**Proteins co-immunoprecipitated with IFT140 from Wdr35-mutant E11.5 mouse embryos, compared with a GFP control antibody**

WDR35 (IFT121) is a subunit of the IFT-A complex. Without it, mouse embryos form only short cilia, and the peripheral IFT-A subunits become unstable. Lysates of E11.5 Wdr35-null embryos were immunoprecipitated with an antibody to the core IFT-A subunit IFT140 or with a control GFP antibody.

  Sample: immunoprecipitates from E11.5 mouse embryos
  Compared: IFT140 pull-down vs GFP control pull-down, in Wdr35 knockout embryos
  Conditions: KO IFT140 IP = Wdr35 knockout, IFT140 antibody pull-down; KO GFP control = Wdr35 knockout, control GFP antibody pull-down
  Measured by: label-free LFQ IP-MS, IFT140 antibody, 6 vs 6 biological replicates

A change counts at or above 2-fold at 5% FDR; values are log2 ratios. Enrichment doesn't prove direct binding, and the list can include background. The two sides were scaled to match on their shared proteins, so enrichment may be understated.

Of 1677 proteins compared, 37 were enriched.

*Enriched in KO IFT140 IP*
gene name,protein,log2 fold change,q
Ift122,Intraflagellar transport protein 122 homolog,+7.7,0.004
Vta1,Vacuolar protein sorting-associated protein VTA1 homolog,+7.6,0.001
Eml4,Echinoderm microtubule-associated protein-like 4,+7.2,3e-05
Chmp5,Charged multivesicular body protein 5,+7.1,0.007
Wdr19,WD repeat-containing protein 19,+6.7,0.05
Rtn4,Reticulon-4,+6.6,3e-05
Ift140,Intraflagellar transport protein 140 homolog,+6.3,3e-05
Eml1,Echinoderm microtubule-associated protein-like 1,+6.1,0.002
Hsp90b1,Endoplasmin,+6.0,0.001
Cavin1,Caveolae-associated protein 1,+5.9,0.002
Usp28,Ubiquitin carboxyl-terminal hydrolase 28,+5.8,0.004
Znrd2,Protein ZNRD2,+4.3,0.006
Nudc,Nuclear migration protein nudC,+3.9,3e-05
Nploc4,Nuclear protein localization protein 4 homolog,+3.6,0.006
Hdlbp,Vigilin,+2.9,3e-05
Ufd1,Ubiquitin recognition factor in ER-associated degradation protein 1,+2.7,0.004
Hdgfl2,Hepatoma-derived growth factor-related protein 2,+2.5,0.001
Dr1,Protein Dr1,+2.5,0.001
Ppfibp2/Ppfibp1,Liprin-beta-2,+2.5,0.02
Asph,Aspartyl/asparaginyl beta-hydroxylase,+2.4,0.004
Rmdn3,Regulator of microtubule dynamics protein 3,+1.9,0.03
Map1b,Microtubule-associated protein 1B,+1.4,0.004
Dhrs4,Dehydrogenase/reductase SDR family member 4,+1.2,0.002
Pnn,Pinin,+1.2,0.01
Obsl1,Obscurin-like protein 1,+1.2,0.04
Tubgcp2,Gamma-tubulin complex component 2,+1.2,0.009
Msi1,RNA-binding protein Musashi homolog 1,+1.1,0.006

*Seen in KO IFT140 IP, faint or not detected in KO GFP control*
symbol,protein,replicates detected
Iftap,Intraflagellar transport-associated protein,6/6
Bltp3b,Bridge-like lipid transfer protein family member 3B,6/6
Hnrnpa3,Heterogeneous nuclear ribonucleoprotein A3,5/6
Yeats2,YEATS domain-containing protein 2,6/6
Fibp,Acidic fibroblast growth factor intracellular-binding protein,6/6
Pnpla6,Patatin-like phospholipase domain-containing protein 6,5/6
Pno1,RNA-binding protein PNO1,5/6
Mbip,MAP3K12-binding inhibitory protein 1,5/6
Ndufs3,"NADH dehydrogenase [ubiquinone] iron-sulfur protein 3, mitochondrial",5/6
Med4,Mediator of RNA polymerase II transcription subunit 4,5/6

The core IFT-A subunits IFT140, IFT122 and WDR19 (IFT144) are still co-precipitated in the mutant, as is IFTAP. WDR35 is absent, and TTC21B (IFT139) and IFT43 are not among the enriched proteins, which fits degradation of the peripheral IFT-A subunits when WDR35 is lost.